BOI1 (BEM1-interacting protein 1), Saccharomyces cerevisiae

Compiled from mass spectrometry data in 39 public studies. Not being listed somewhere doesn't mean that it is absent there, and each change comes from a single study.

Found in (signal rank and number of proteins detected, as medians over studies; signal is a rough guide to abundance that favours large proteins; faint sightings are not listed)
  cultured cells  #2100 of 3700 (29 studies, middle half 1300 to 2300)

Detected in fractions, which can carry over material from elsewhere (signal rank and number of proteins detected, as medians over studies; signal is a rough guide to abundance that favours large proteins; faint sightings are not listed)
  cultured cells, crude membranes  #500 of 3500 (1 study)
  cultured cells, chromatin  #680 of 4300 (2 studies, 600 to 770)
  cultured cells, carbonate-washed membranes  #570 of 2900 (1 study)
  cultured cells, ER membranes, Rtn1 immunoisolation  #450 of 1600 (1 study)
  cultured cells, 78,000 g pellet  #760 of 2800 (1 study)
  cultured cells, 12,000 g pellet  #970 of 3600 (1 study)

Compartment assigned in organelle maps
  plasma membrane (UniProt gives bud and bud neck)  yeast cells

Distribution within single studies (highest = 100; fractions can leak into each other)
  fractions of cultured cells: ER membranes, Rtn1 immunoisolation 100, crude membranes 57, carbonate-washed membranes 53, whole 37
  fractions of cultured cells: 30 kDa filter retentate 100, 50 kDa filter retentate 51, 100 kDa filter retentate 23
  fractions of cultured cells: 12,000 g pellet 100, 78,000 g pellet 92, 24,000 g pellet 78, 6,000 g pellet 71, down to cytosol 18

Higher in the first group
  whole cells of Saccharomyces cerevisiae strain BY4741; oleate vs glucose as carbon source: 5.7-fold (n=4)
  mitochondria isolated from Saccharomyces cerevisiae YPH499 cells; 37 °C vs 23 °C in wild type: 1.7-fold (n=4)

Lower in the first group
  clarified lysate of Saccharomyces cerevisiae BY4742 cells from log-phase culture; desiccated and rehydrated soluble fraction vs total lysate: 1.7-fold (n=3)

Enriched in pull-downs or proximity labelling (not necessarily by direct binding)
  pull-downs with DNA baits from soluble protein extracts of telomerase-negative (tlc1) Saccharomyces cerevisiae cells at senescence; telomeric DNA bait vs control DNA bait pull-down: 13-fold (n=4)
  affinity purifications of Sgo1-6His-3Flag from Saccharomyces cerevisiae cells arrested in benomyl vs affinity purifications from Saccharomyces cerevisiae cells arrested in benomyl; Sgo1-6His-3Flag pull-down vs untagged control: 7.9-fold (n=3)
  TAP pull-downs from Saccharomyces cerevisiae BY4741 cells grown in YPD; Prp43-TAP pull-down vs untagged control pull-down: quantified only in Prp43-TAP (n=4)

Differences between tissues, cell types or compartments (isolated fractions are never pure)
  Saccharomyces cerevisiae cells expressing Elo3 bait grown in SCD complete medium; Elo3-isolated ER membranes vs whole cell lysate: 1.3-fold higher (n=3)
  Saccharomyces cerevisiae cells expressing Rtn1 bait grown in SCD complete medium; Rtn1-isolated ER membranes vs whole cell lysate: 1.4-fold higher (n=3)

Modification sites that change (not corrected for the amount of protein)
  S104 phosphorylation (P38041): Saccharomyces cerevisiae cells grown in synthetic dextrose complete medium; rapamycin for 1 h vs untreated, in npr1 deletion cells: 1.7-fold higher (n=3)
  S104 phosphorylation (P38041): Saccharomyces cerevisiae cells grown in SD medium; 8 days of starvation vs exponential growth, both untreated: 3.1-fold lower (n=3)
  S104 phosphorylation (P38041): Saccharomyces cerevisiae wild-type cells grown in synthetic dextrose complete medium; nitrogen starvation vs exponential growth, wild type: 2.4-fold higher (n=6)
  S128 phosphorylation (P38041): W303 Saccharomyces cerevisiae cells synchronized in G1 with alpha factor and released; nocodazole mitotic arrest (90 min) vs early S-phase (30 min) after release from G1: 1.5-fold lower (n=3)
  S141 phosphorylation (P38041): Saccharomyces cerevisiae cells grown in synthetic dextrose complete medium; rapamycin for 1 h vs untreated, in npr1 deletion cells: 2.3-fold higher (n=3)
  S149 phosphorylation (P38041): Saccharomyces cerevisiae BY4741 cells; starvation vs exponential growth: 2.8-fold lower (n=2)
  S206 phosphorylation (P38041): Saccharomyces cerevisiae cells grown in SD medium; heat shock vs exponential growth, both untreated: 3.8-fold lower (n=3)
  S209 phosphorylation (P38041): Saccharomyces cerevisiae cells grown in SD medium; 8 days of starvation vs exponential growth, both untreated: 28-fold lower (n=3)
  S209 phosphorylation (P38041): Saccharomyces cerevisiae cells grown in SD medium; heat shock vs exponential growth, both untreated: 3.1-fold lower (n=3)
  S209 phosphorylation (P38041): Saccharomyces cerevisiae BY4741 cells; starvation vs exponential growth: 3.8-fold lower (n=2)
  S216 phosphorylation (P38041): Saccharomyces cerevisiae cells grown in synthetic dextrose complete medium; rapamycin for 1 h vs untreated, in npr1 deletion cells: 1.7-fold higher (n=3)
  S216 phosphorylation (P38041): Saccharomyces cerevisiae cells grown in SD medium; PKA inhibitor vs untreated, in exponential growth: 5.5-fold higher (n=3)
  S349 phosphorylation (P38041): Saccharomyces cerevisiae wild-type cells grown in synthetic dextrose complete medium; nitrogen starvation vs exponential growth, wild type: 1.5-fold lower (n=6)
  S359 phosphorylation (P38041): Saccharomyces cerevisiae cells grown in SD medium; 8 days of starvation vs exponential growth, both untreated: 6-fold lower (n=3)
  S359 phosphorylation (P38041): Saccharomyces cerevisiae cells grown in SD medium; heat shock vs exponential growth, both untreated: quantified only in exponential untreated (n=3)
  S359 phosphorylation (P38041): Saccharomyces cerevisiae BY4741 cells; starvation vs exponential growth: 7-fold lower (n=2)
  S393 phosphorylation (P38041): W303 Saccharomyces cerevisiae cells synchronized in G1 with alpha factor and released; nocodazole mitotic arrest (90 min) vs early S-phase (30 min) after release from G1: 1.5-fold lower (n=3)
  S405 phosphorylation (P38041): Saccharomyces cerevisiae cells grown in SD medium; PKA inhibitor vs untreated, in exponential growth: 3.8-fold lower (n=3)
  S405 phosphorylation (P38041): Saccharomyces cerevisiae cells grown in SD medium; 8 days of starvation vs exponential growth, both untreated: 9.8-fold lower (n=3)
  S405 phosphorylation (P38041): Saccharomyces cerevisiae cells grown in SD medium; heat shock vs exponential growth, both untreated: 2.1-fold lower (n=3)
  S405 phosphorylation (P38041): Saccharomyces cerevisiae BY4741 cells; starvation vs exponential growth: quantified only in Exponential (n=2)
  S412 phosphorylation (P38041): Saccharomyces cerevisiae cells grown in SD medium; PKA inhibitor vs untreated, in exponential growth: 2.2-fold lower (n=3)
  S412 phosphorylation (P38041): Saccharomyces cerevisiae cells grown in SD medium; 8 days of starvation vs exponential growth, both untreated: 8-fold lower (n=3)
  S412 phosphorylation (P38041): Saccharomyces cerevisiae BY4741 cells; starvation vs exponential growth: quantified only in Exponential (n=2)
  S525 phosphorylation (P38041): Saccharomyces cerevisiae BY4741 cells; starvation vs exponential growth: 2-fold lower (n=2)
  S540 phosphorylation (P38041): Saccharomyces cerevisiae cells grown in SD medium; PKA inhibitor vs untreated, in exponential growth: 36-fold lower (n=3)
  S540 phosphorylation (P38041): Saccharomyces cerevisiae cells grown in SD medium; 8 days of starvation vs exponential growth, both untreated: quantified only in exponential untreated (n=3)
  S540 phosphorylation (P38041): Saccharomyces cerevisiae cells grown in SD medium; heat shock vs exponential growth, both untreated: 7.3-fold lower (n=3)
  S540 phosphorylation (P38041): Saccharomyces cerevisiae BY4741 cells; starvation vs exponential growth: quantified only in Exponential (n=2)
  S544 phosphorylation (P38041): Saccharomyces cerevisiae cells grown in SD medium; 8 days of starvation vs exponential growth, both untreated: quantified only in exponential untreated (n=3)
  S544 phosphorylation (P38041): Saccharomyces cerevisiae wild-type cells grown in synthetic dextrose complete medium; nitrogen starvation vs exponential growth, wild type: 2.7-fold higher (n=6)
  S564 phosphorylation (P38041): Saccharomyces cerevisiae cells grown in synthetic dextrose complete medium; rim15 deletion vs wild type, both treated with rapamycin for 1 h: 2.5-fold lower (n=3)
  S564 phosphorylation (P38041): W303 Saccharomyces cerevisiae cells synchronized in G1 with alpha factor and released; nocodazole mitotic arrest (90 min) vs early S-phase (30 min) after release from G1: 2.1-fold lower (n=3)
  S564 phosphorylation (P38041): Saccharomyces cerevisiae wild-type cells grown in synthetic dextrose complete medium; nitrogen starvation vs exponential growth, wild type: 3.8-fold lower (n=6)
  S578 phosphorylation (P38041): Saccharomyces cerevisiae BY4741 cells; starvation vs exponential growth: 6.4-fold lower (n=2)
  S580 phosphorylation (P38041): Saccharomyces cerevisiae wild-type cells grown in synthetic dextrose complete medium; nitrogen starvation vs exponential growth, wild type: 1.6-fold lower (n=6)
  S589 phosphorylation (P38041): Saccharomyces cerevisiae BY4741 cells; starvation vs exponential growth: 10-fold higher (n=2)
  S590 phosphorylation (P38041): Saccharomyces cerevisiae BY4741 cells; starvation vs exponential growth: 7.8-fold higher (n=2)
  S605 phosphorylation (P38041): Saccharomyces cerevisiae wild-type cells grown in synthetic dextrose complete medium; nitrogen starvation vs exponential growth, wild type: 2.1-fold higher (n=6)
  S628 phosphorylation (P38041): Saccharomyces cerevisiae wild-type cells grown in synthetic dextrose complete medium; nitrogen starvation vs exponential growth, wild type: 1.7-fold lower (n=6)
  S636 phosphorylation (P38041): Saccharomyces cerevisiae BY4741 cells; starvation vs exponential growth: 8.2-fold lower (n=2)
  S644 phosphorylation (P38041): Saccharomyces cerevisiae BY4741 cells; starvation vs exponential growth: 13-fold lower (n=2)
  S648 phosphorylation (P38041): Saccharomyces cerevisiae BY4741 cells; starvation vs exponential growth: quantified only in Exponential (n=2)
  S655 phosphorylation (P38041): Saccharomyces cerevisiae BY4741 cells; starvation vs exponential growth: 5.1-fold lower (n=2)
  S659 phosphorylation (P38041): Saccharomyces cerevisiae wild-type cells grown in synthetic dextrose complete medium; nitrogen starvation vs exponential growth, wild type: 2.8-fold lower (n=6)
  S661 phosphorylation (P38041): Saccharomyces cerevisiae wild-type cells grown in synthetic dextrose complete medium; nitrogen starvation vs exponential growth, wild type: 1.9-fold lower (n=6)
  S674 phosphorylation (P38041): Saccharomyces cerevisiae wild-type cells grown in synthetic dextrose complete medium; nitrogen starvation vs exponential growth, wild type: 2-fold higher (n=6)
  S684 phosphorylation (P38041): Saccharomyces cerevisiae wild-type cells grown in synthetic dextrose complete medium; nitrogen starvation vs exponential growth, wild type: 1.6-fold lower (n=6)
  S729 phosphorylation (P38041): Saccharomyces cerevisiae wild-type cells grown in synthetic dextrose complete medium; nitrogen starvation vs exponential growth, wild type: 1.6-fold higher (n=6)
  S86 phosphorylation (P38041): Saccharomyces cerevisiae cells grown in SD medium; heat shock vs exponential growth, both untreated: 4.3-fold lower (n=3)
  S86 phosphorylation (P38041): Saccharomyces cerevisiae BY4741 cells; starvation vs exponential growth: 22-fold lower (n=2)
  T158 phosphorylation (P38041): Saccharomyces cerevisiae cells grown in synthetic dextrose complete medium; rapamycin for 1 h vs untreated, in npr1 deletion cells: 2.4-fold higher (n=3)
  T158 phosphorylation (P38041): Saccharomyces cerevisiae cells grown in SD medium; 8 days of starvation vs exponential growth, both untreated: quantified only in day 8 untreated (n=3)
  T158 phosphorylation (P38041): Saccharomyces cerevisiae cells grown in SD medium; heat shock vs exponential growth, both untreated: quantified only in heat shock untreated (n=3)
  T166 phosphorylation (P38041): Saccharomyces cerevisiae wild-type cells grown in synthetic dextrose complete medium; nitrogen starvation vs exponential growth, wild type: 1.7-fold lower (n=6)
  T670 phosphorylation (P38041): Saccharomyces cerevisiae cells grown in SD medium; heat shock vs exponential growth, both untreated: 3.4-fold higher (n=3)
  T670 phosphorylation (P38041): Saccharomyces cerevisiae wild-type cells grown in synthetic dextrose complete medium; nitrogen starvation vs exponential growth, wild type: 1.9-fold lower (n=6)
  T670 phosphorylation (P38041): Saccharomyces cerevisiae BY4741 cells; starvation vs exponential growth: 5.1-fold lower (n=2)
  T672 phosphorylation (P38041): Saccharomyces cerevisiae wild-type cells grown in synthetic dextrose complete medium; nitrogen starvation vs exponential growth, wild type: 2.9-fold higher (n=6)
  T919 phosphorylation (P38041): Saccharomyces cerevisiae cells grown in synthetic dextrose complete medium; rapamycin for 1 h vs untreated, in npr1 deletion cells: 2-fold higher (n=3)